**Itln1, Intelectin 1 in Rattus norvegicus**

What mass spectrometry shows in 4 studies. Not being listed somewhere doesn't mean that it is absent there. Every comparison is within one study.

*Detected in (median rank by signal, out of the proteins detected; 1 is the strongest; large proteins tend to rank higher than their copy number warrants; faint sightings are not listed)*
INS-1E cells  no. 650 of 10000 (1 study)
bronchoalveolar lavage fluid  no. 210 of 470 (1 study)
colon  no. 940 of 1800 (1 study)

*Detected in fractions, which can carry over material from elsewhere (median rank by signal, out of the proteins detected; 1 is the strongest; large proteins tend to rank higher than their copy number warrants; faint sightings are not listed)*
INS-1E cells, membranes  no. 400 of 9300 (1 study)
INS-1E cells, nucleus  no. 780 of 9300 (1 study)

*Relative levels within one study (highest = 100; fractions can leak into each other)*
fractions of INS-1E cells: membranes 100, nucleus 82, whole 62, cytoplasm 5

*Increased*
TNBS-induced ulcerative colitis vs untreated control — colon tissue of rats — 7.1× (n=3)

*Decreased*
bile acid diet (1% w/w, 10 days) vs control diet — colonic epithelial cells isolated from male Wistar Munich rats — 2.1× (n=5)

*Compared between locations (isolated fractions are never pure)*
cytoplasm vs total lysate — Rattus norvegicus INS-1E cells — 14× lower (n=3)